Vitis vinifera VIT_00s0220g00030 – Sm protein F

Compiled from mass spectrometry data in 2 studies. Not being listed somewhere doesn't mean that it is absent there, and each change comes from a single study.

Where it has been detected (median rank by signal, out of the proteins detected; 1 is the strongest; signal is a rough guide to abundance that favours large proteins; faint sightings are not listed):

* leaf petiole (Vitis vinifera with Grapevine red blotch virus) — #2000 of 4000 (1 study)
* leaf petiole — #2100 of 3900 (1 study)

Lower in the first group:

* veraison vs pre-veraison, in berry mesocarp of Niagara Rosada grapevine: 1.9-fold (n=3)